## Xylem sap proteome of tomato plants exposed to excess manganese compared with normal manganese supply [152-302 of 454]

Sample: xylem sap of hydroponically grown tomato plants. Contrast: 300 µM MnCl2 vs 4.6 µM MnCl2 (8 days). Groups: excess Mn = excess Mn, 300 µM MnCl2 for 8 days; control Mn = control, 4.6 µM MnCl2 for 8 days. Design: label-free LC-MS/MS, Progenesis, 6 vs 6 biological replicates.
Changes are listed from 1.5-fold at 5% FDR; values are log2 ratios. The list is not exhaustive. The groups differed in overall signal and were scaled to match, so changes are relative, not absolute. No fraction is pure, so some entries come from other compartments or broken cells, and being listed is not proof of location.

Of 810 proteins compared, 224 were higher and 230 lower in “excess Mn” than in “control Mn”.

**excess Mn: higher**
• Solyc06g065270.3.1 – Adenylate kinase (AHRD V3.3 *** G7JRB1_MEDTR); +2.3, q=4e-07
• Solyc02g078650.3.1 – Polyphenol oxidase (AHRD V3.3 *** A0A118JXA6_CYNCS); +2.3, q=5e-05
• Solyc10g084400.2.1 – Glutathione S-transferase family protein (AHRD V3.3 *** AT5G02790.1); +2.3, q=6e-05
• Solyc11g013170.2.1 – Aminotransferase (AHRD V3.3 *** Q67UZ0_ORYSJ); +2.2, q=7e-05
• Solyc06g062380.3.1 – Acid phosphatase-like protein 1 (AHRD V3.3 *** V9MHL3_9ROSA); +2.2, q=0.005
• Solyc02g063070.3.1; +2.2, q=6e-05
• Solyc01g087820.2.1 – subtilisin-like protease 4B; +2.2, q=1e-06
• Solyc03g114500.3.1 – Enolase, putative (AHRD V3.3 *** B9RE72_RICCO); +2.2, q=3e-06
• Solyc03g123610.3.1 – alanine aminotransferase 2 (AHRD V3.3 *** AT1G72330.1); +2.1, q=0.002
• Solyc12g056960.2.1 – Glucan 1,3-beta-glucosidase (AHRD V3.3 *** A0A151TZN5_CAJCA); +2.1, q=2e-06
• Solyc09g090430.3.1 – Cyanate hydratase (AHRD V3.3 *** M1BFS5_SOLTU); +2.1, q=3e-06
• Solyc01g106210.3.1 – Heat shock protein 70 (AHRD V3.3 *** B9HN74_POPTR); +2.1, q=4e-06
• Solyc01g008550.4.1 – phenylacetaldehyde reductase PAR2; +2.1, q=1e-05
• Solyc08g080660.1.1 – Osmotin-like protein (AHRD V3.3 *** OLPA_TOBAC); +2.1, q=0.003
• Solyc12g087940.2.1 – Eukaryotic aspartyl protease family protein (AHRD V3.3 *** A0A061FET5_THECC); +2.0, q=1e-05
• Solyc02g078940.3.1 – Oxidoreductase, zinc-binding dehydrogenase family protein (AHRD V3.3 *** A8MRW5_ARATH); +2.0, q=3e-06
• Solyc06g005260.3.1 – Glutaredoxin (AHRD V3.3 *** GLRX_SOLLC); +2.0, q=8e-06
• Solyc12g099100.2.1 – Dihydrolipoyl dehydrogenase (AHRD V3.3 *** K4DHT1_SOLLC); +2.0, q=4e-05
• Solyc05g054710.3.1 – Beta-hexosaminidase (AHRD V3.3 *** E6Y3A5_SOLLC); +1.9, q=0.0004
• Solyc09g075670.1.1 – Alpha/beta-Hydrolases superfamily protein (AHRD V3.3 *** A0A061EKQ6_THECC); +1.9, q=9e-06
• Solyc06g011280.3.1 – Elongation factor 1-gamma 1 (AHRD V3.3 *** EF1G1_ORYSJ); +1.9, q=0.003
• Solyc06g059740.3.1 – Alcohol dehydrogenase (AHRD V3.3 *** ADH_MALDO); +1.9, q=6e-05
• Solyc03g020040.3.1 – Pin-II type proteinase inhibitor 69 (AHRD V3.3 *** A0A097J9C9_CAPAN); +1.9, q=0.002
• Solyc09g091840.3.1 – Glutathione Reductase (AHRD V3.3 *** A0A089ZXK5_GENTR); +1.8, q=4e-06
• Solyc07g005330.3.1 – Glucan endo-1,3-beta-glucosidase, putative (AHRD V3.3 *** B9SXY3_RICCO); +1.8, q=0.004
• Solyc04g055170.3.1 – annexin p35; +1.8, q=0.0008
• Solyc06g060290.3.1 – Protein disulfide-isomerase (AHRD V3.3 *** A0A0V0IRM2_SOLCH); +1.8, q=1e-06
• Solyc01g102660.3.1 – Glutathione S-transferase (AHRD V3.3 *** A5YRT3_CAPAN); +1.8, q=8e-05
• Solyc12g043110.2.1; +1.8, q=0.0008
• Solyc06g009020.2.1 – Glutathione S-transferase (AHRD V3.3 *** A5YWI8_SOLCO); +1.8, q=5e-05
• Solyc05g050970.3.1 – Transketolase (AHRD V3.3 *** AT2G45290.2); +1.8, q=7e-06
• Solyc06g082420.3.1 – Peroxidase (AHRD V3.3 *-* K4CAA1_SOLLC); +1.7, q=0.006
• Solyc12g056230.2.1 – glutathione peroxidase like encoding 2; +1.7, q=0.003
• Solyc03g034375.1.1 – Lipid transfer protein (AHRD V3.3 *** S4TID2_GOSHI); +1.7, q=6e-05
• Solyc11g066270.2.1 – xyloglucan endotransglucosylase-hydrolase 6; +1.7, q=0.0006
• Solyc11g072190.2.1 – Elongation factor 1-beta', putative (AHRD V3.3 *** Q6L4C2_SOLDE); +1.6, q=0.001
• Solyc12g014380.2.1 – glucose-6-phosphate isomerase DQ451687; +1.5, q=0.0002
• Solyc09g014480.2.1 – Polygalacturonase inhibitor protein (AHRD V3.3 *** Q40160_SOLLC); +1.5, q=0.04
• Solyc12g099200.2.1 – Invertase inhibitor (AHRD V3.3 *** I1VR17_SOLTU); +1.5, q=0.0008
• Solyc11g011440.1.1 – LOW QUALITY:Eukaryotic aspartyl protease family protein (AHRD V3.3 *** AT1G66180.1); +1.5, q=0.005
• Solyc09g009390.3.1 – Monodehydroascorbate reductase (AHRD V3.3 *** MDAR_SOLLC); +1.5, q=9e-06
• Solyc01g088560.3.1 – Rab family GTPase (AHRD V3.3 *** D8RBQ4_SELML); +1.4, q=0.007
• Solyc04g011440.4.1 – ethylene-responsive heat shock protein cognate 70; +1.4, q=0.001
• Solyc12g006470.2.1 – viroid RNA-binding protein; +1.4, q=0.0003
• Solyc03g118010.3.1 – Nuclease domain-containing protein 1 (AHRD V3.3 *** A0A0B2PPT4_GLYSO); +1.4, q=3e-05
• Solyc06g076020.3.1 – heat shock protein 70 kD; +1.4, q=0.01
• Solyc09g057670.3.1 – Peptidyl-prolyl cis-trans isomerase (AHRD V3.3 *** A0A0K9NV42_ZOSMR); +1.4, q=0.001
• Solyc01g006300.3.1; +1.4, q=0.0001
• Solyc01g090170.3.1 – ras-related protein Rab-1A; +1.3, q=0.003
• Solyc05g050800.3.1 – phosphoglycerate mutase family protein; +1.3, q=0.0002
• Solyc08g079890.2.1 – P69e protein; +1.3, q=0.02
• Solyc03g097290.3.1; +1.3, q=0.0005
• Solyc04g071900.3.1 – Peroxidase (AHRD V3.3 *** K4BTH7_SOLLC); +1.3, q=0.0006
• E4 – Peptide methionine sulfoxide reductase; +1.3, q=0.0003
• Solyc04g007550.3.1 – ATP synthase subunit beta (AHRD V3.3 *** W8SRJ3_TOBAC); +1.2, q=0.009
• Solyc10g086410.3.1 – LEHSC270 hsc-2heat shock protein cognate 70; +1.2, q=0.007
• Solyc05g012260.3.1 – Purple acid phosphatase (AHRD V3.3 *** A0A0V0IMQ9_SOLCH); +1.2, q=0.0004
• Solyc01g088610.3.1 – 10 kDa chaperonin (AHRD V3.3 *** A0A0B2PT56_GLYSO); +1.2, q=0.0006
• Solyc06g069470.3.1 – Glycerophosphoryl diester phosphodiesterase family protein (AHRD V3.3 *** A0A072URQ0_MEDTR); +1.2, q=0.0004
• Solyc11g006970.2.1 – ACT domain-containing protein; +1.2, q=0.01
• Solyc11g007990.2.1 – chloroplast malate dehydrogenase (mdh); +1.2, q=5e-05
• Solyc07g042250.3.1 – chaperonin 21 precursor; +1.2, q=3e-05
• Solyc06g072220.1.1 – Kunitz trypsin inhibitor (AHRD V3.3 *** B8Y888_TOBAC); +1.1, q=0.02
• Solyc03g097070.3.1 – Target of Myb protein 1 (AHRD V3.3 *** AT5G16880.4); +1.1, q=0.0002
• Solyc07g044840.3.1 – 2,3-bisphosphoglycerate-independent phosphoglycerate mutase (AHRD V3.3 *** PMGI_TOBAC); +1.1, q=9e-05
• DHQS – 3-dehydroquinate synthase, chloroplastic; +1.1, q=0.0004
• Solyc01g111120.3.1 – triosephosphate isomerase (AHRD V3.3 *** AT2G21170.3); +1.1, q=0.0004
• Solyc04g008740.3.1 – Pyruvate kinase (AHRD V3.3 *** K4BP30_SOLLC); +1.1, q=0.0008
• Solyc06g083790.3.1 – succinyl CoA ligase beta subunit; +1.1, q=0.0001
• Solyc05g054480.3.1 – Actin (AHRD V3.3 *** ACT1_TOBAC); +1.1, q=0.002
• Solyc09g064940.2.1 – Phenazine biosynthesis PhzC/PhzF family protein (AHRD V3.3 *** B9HYD6_POPTR); +1.1, q=0.02
• Solyc11g005330.2.1 – Actin (AHRD V3.3 *** ACT_GOSHI); +1.1, q=0.004
• Solyc02g086880.3.1 – formate dehydrogenase; +1.1, q=0.0004
• Solyc02g068900.3.1 – Glutathione S-transferase family protein (AHRD V3.3 *** AT4G19880.1); +1.1, q=1e-05
• Solyc04g081400.3.1 – Phosphotransferase (AHRD V3.3 *** Q4PS96_SOLLC); +1.1, q=0.01

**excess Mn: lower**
• Solyc11g005420.2.1; -1.7, q=0.0005
• Solyc12g098150.2.1 – Aldo/keto reductase (AHRD V3.3 *** A0A103Y0I1_CYNCS); -1.7, q=0.0004
• Solyc07g037960.1.1 – Ectonucleotide pyrophosphatase/phosphodiesterase, putative (AHRD V3.3 *** B9RK58_RICCO); -1.7, q=2e-05
• Solyc04g011400.3.1 – UDP-glucuronate decarboxylase 1 (AHRD V3.3 *** Q6IVK5_TOBAC); -1.7, q=0.0002
• Solyc02g068740.3.1 – Glycine cleavage system H family protein (AHRD V3.3 *** B9ICP5_POPTR); -1.7, q=0.0008
• Solyc04g005340.2.1 – Alpha-1,4-glucan-protein synthase; -1.7, q=3e-07
• Solyc06g075220.1.1 – Fasciclin-like arabinogalactan protein (AHRD V3.3 *** G7L2R9_MEDTR); -1.7, q=0.0004
• Solyc02g087230.3.1 – Ferredoxin-thioredoxin reductase catalytic chain (AHRD V3.3 *** W9SEM5_9ROSA); -1.7, q=0.005
• Solyc11g069000.2.1 – T-complex protein 1 subunit beta (AHRD V3.3 *** TCPB_ARATH); -1.7, q=0.003
• Solyc03g121720.2.1 – 3-hydroxyisobutyrate dehydrogenase, putative (AHRD V3.3 *** B9S5X5_RICCO); -1.6, q=0.02
• Solyc08g068420.3.1 – L-gulonolactone oxidase (AHRD V3.3 *** A0A151T9K5_CAJCA); -1.6, q=0.0005
• Solyc05g046020.3.1 – Peroxidase (AHRD V3.3 *** K4C0T5_SOLLC); -1.6, q=0.01
• Solyc02g082760.3.1 – ethylene-responsive catalase; -1.6, q=6e-05
• Solyc10g081440.2.1 – NADH-cytochrome b5 reductase (AHRD V3.3 *** K4D331_SOLLC); -1.6, q=0.0001
• Solyc06g065520.3.1 – T-complex protein 1 subunit eta (AHRD V3.3 *** TCPH_ARATH); -1.6, q=0.0003
• Solyc01g005950.3.1 – Serine/threonine-protein phosphatase (AHRD V3.3 *** B9GY91_POPTR); -1.6, q=0.02
• Solyc03g080180.3.1 – Caffeic acid O-methyltransferase (AHRD V3.3 *** A0A0G4DCV8_CAPCH); -1.6, q=0.005
• Solyc08g080140.3.1 – 3,5-epimerase/4-reductase (AHRD V3.3 *** I3SMF8_MEDTR); -1.6, q=0.005
• Solyc08g008210.3.1 – vacuolar proton ATPase subunit E; -1.6, q=0.0002
• Solyc11g012070.2.1 – Acyl-protein thioesterase, putative (AHRD V3.3 *** G7JKH0_MEDTR); -1.6, q=0.0004
• Solyc11g066720.2.1 – UDP-apiose/xylose synthase (AHRD V3.3 *** Q2I2N3_SOLTU); -1.6, q=5e-05
• Solyc11g066520.2.1 – Carboxypeptidase (AHRD V3.3 *** K4D9Q9_SOLLC); -1.6, q=0.0003
• Solyc06g083690.3.1 – Glutaredoxin family protein (AHRD V3.3 *** AT4G28730.1); -1.5, q=0.001
• Solyc09g064370.3.1 – Alcohol dehydrogenase (AHRD V3.3 *** ADH_FRAAN); -1.5, q=3e-07
• Solyc01g010750.3.1 – Hop-interacting protein THI113 (AHRD V3.3 *** G8Z279_SOLLC); -1.5, q=2e-06
• Solyc12g014420.2.1 – Glucan endo-1,3-beta-glucosidase, putative (AHRD V3.3 *** B9SU04_RICCO); -1.5, q=0.006
• Solyc01g005620.3.1 – oxoglutarate/malate translocator; -1.5, q=0.009
• Solyc01g099760.3.1 – LeMA-1 putatve Mg-dependent ATPase 1; -1.5, q=0.004
• Solyc02g068530.3.1 – N-acetylglucosamine-1-phosphate uridylyltransferase 1 (AHRD V3.3 *** AT1G31070.2); -1.5, q=2e-05
• Solyc09g082780.3.1 – Stem-specific protein TSJT1 (AHRD V3.3 *** A0A0B0PHH6_GOSAR); -1.5, q=0.0001
• Solyc04g016360.3.1 – S-formylglutathione hydrolase (AHRD V3.3 *** K4BQD6_SOLLC); -1.5, q=3e-05
• Solyc12g089370.2.1 – Peroxidase (AHRD V3.3 *** K4DH08_SOLLC); -1.5, q=0.04
• Solyc12g096540.2.1 – 40S ribosomal protein S10-like (AHRD V3.3 *** Q2XPV4_SOLTU); -1.5, q=0.001
• Solyc02g062340.3.1 – Fructose-bisphosphate aldolase (AHRD V3.3 *** K4B6C3_SOLLC); -1.5, q=0.004
• Solyc10g051340.2.1 – Adenylyl cyclase-associated protein (AHRD V3.3 *** K4D0T6_SOLLC); -1.4, q=0.002
• Solyc12g008640.2.1 – Gamma-glutamyltranspeptidase 1 (AHRD V3.3 *** A0A0B0NB37_GOSAR); -1.4, q=8e-05
• Solyc08g076960.1.1 – Abscisic acid receptor PYL1 (AHRD V3.3 *** M1BH64_SOLTU); -1.4, q=6e-05
• Solyc10g038130.2.1 – Pectinacetylesterase family protein (AHRD V3.3 *** AT2G46930.1); -1.4, q=0.0004
• Solyc07g064800.3.1 – Dihydrolipoamide acetyltransferase component of pyruvate dehydrogenase complex (AHRD V3.3 *** A0A0D2QR25_GOSRA); -1.4, q=0.001
• Solyc12g100120.2.1 – DUF1680 domain protein (AHRD V3.3 *** G7JCI1_MEDTR); -1.4, q=0.0004
• Solyc06g082260.3.1 – Laccase (AHRD V3.3 *** A0A1B0YZD2_DAUCA); -1.4, q=0.002
• Solyc05g012110.3.1 – 6-phosphogluconolactonase, putative (AHRD V3.3 *** B9REC3_RICCO); -1.4, q=0.04
• Solyc10g005110.3.1 – Coproporphyrinogen III oxidase (AHRD V3.3 *** AT1G03475.1); -1.4, q=0.0002
• Solyc06g074850.3.1 – Carboxypeptidase (AHRD V3.3 *** K4C9K1_SOLLC); -1.4, q=0.002
• Solyc05g017760.3.1 – Acetoacetyl-CoA thiolase (AHRD V3.3 *** F5CLC4_CATRO); -1.4, q=3e-06
• Solyc01g108630.3.1 – nii1 nitrite reductase; -1.4, q=0.006
• Solyc01g109660.2.1 – meloidogyne-induced giant cell protein DB275; -1.4, q=0.0002
• SAM3 – S-adenosylmethionine synthase 3; -1.3, q=0.0002
• Solyc02g087520.3.1 – Pathogenesis-related thaumatin family protein (AHRD V3.3 *** G7KK13_MEDTR); -1.3, q=0.0007
• Solyc08g081480.3.1 – Pectin lyase-like superfamily protein (AHRD V3.3 *** AT4G23500.1); -1.3, q=0.0002
• Solyc05g053020.3.1 – Pathogenesis-related thaumatin family protein (AHRD V3.3 *** A0A072UY44_MEDTR); -1.3, q=0.001
• Solyc01g100360.3.1 – Dihydrolipoyl dehydrogenase (AHRD V3.3 *** A0A103XB80_CYNCS); -1.3, q=0.0002
• Solyc01g097340.3.1 – GDP-mannose 3',5'-epimerase (AHRD V3.3 *** C6K2K9_SOLLC); -1.3, q=0.01
• Solyc04g049330.3.1 – V-type proton ATPase subunit G (AHRD V3.3 *** A0A0B2RXB3_GLYSO); -1.3, q=0.002
• Solyc07g045440.1.1 – Fasciclin-like arabinogalactan protein (AHRD V3.3 *** G7K0M1_MEDTR); -1.3, q=0.0004
• Solyc10g005670.2.1 – 4-hydroxy-4-methyl-2-oxoglutarate aldolase (AHRD V3.3 *** M1ASF0_SOLTU); -1.3, q=3e-06
• Solyc12g008630.2.1 – Mitochondrial-processing peptidase subunit alpha (AHRD V3.3 *** MPPA_SOLTU); -1.2, q=0.01
• Solyc12g094700.2.1 – Cysteine protease, putative (AHRD V3.3 *** B9R8S7_RICCO); -1.2, q=0.02
• Solyc04g077190.3.1 – Endo-1,4-beta-xylanase A (AHRD V3.3 *** A0A0B2QB53_GLYSO); -1.2, q=0.009
• Solyc07g007550.3.1 – Heparanase-like protein 3 (AHRD V3.3 *** A0A0B2S006_GLYSO); -1.2, q=0.003
• Solyc10g074500.2.1 – mitochondrial NAD-dependent isocitrate dehydrogenase; -1.2, q=0.02
• Solyc03g093360.3.1 – PLAT domain-containing protein 1 (AHRD V3.3 *** PLAT1_ARATH); -1.2, q=0.0001
• Solyc09g014530.3.1; -1.2, q=0.03
• Solyc08g079090.3.1 – Monocopper oxidase-like protein SKU5 (AHRD V3.3 *** SKU5_ARATH); -1.2, q=0.0002
• Solyc12g039120.2.1 – 40S ribosomal protein S19-like (AHRD V3.3 *** Q2VCJ6_SOLTU); -1.2, q=0.006
• Solyc01g081610.3.1 – Beta-hexosaminidase (AHRD V3.3 *** D3TI69_SOLLC); -1.2, q=0.003
• Solyc08g074683.1.1 – polyphenol oxidase precursor; -1.2, q=0.003
• Solyc03g123730.3.1 – 26S protease regulatory subunit (AHRD V3.3 *** T2DN87_PHAVU); -1.2, q=0.004
• Solyc10g007480.3.1 – NAD-dependent epimerase/dehydratase family protein (AHRD V3.3 *** AT1G53500.1); -1.1, q=0.03
• Solyc10g086190.2.1 – Adenosine kinase, putative (AHRD V3.3 *** B9T0A9_RICCO); -1.1, q=0.0006
• Solyc02g094050.3.1 – Blue copper protein (AHRD V3.3 *** A0A0B2QX32_GLYSO); -1.1, q=0.003
• Solyc12g005080.2.1 – alpha - ketoglutarate dehydrogenase subunit E2; -1.1, q=0.003
• Solyc01g098645.1.1 – GDSL esterase/lipase (AHRD V3.3 *** W9SXJ5_9ROSA); -1.1, q=0.0007
• Solyc04g074640.3.1 – Ascorbate peroxidase (AHRD V3.3 *** W8E036_JATCU); -1.1, q=0.008
• Solyc03g093690.3.1 – methionine sulfoxide reductase A4; -1.1, q=0.0002
• Solyc02g092670.1.1 – Subtilisin-like protease (AHRD V3.3 *** A9XG40_TOBAC); -1.1, q=0.0005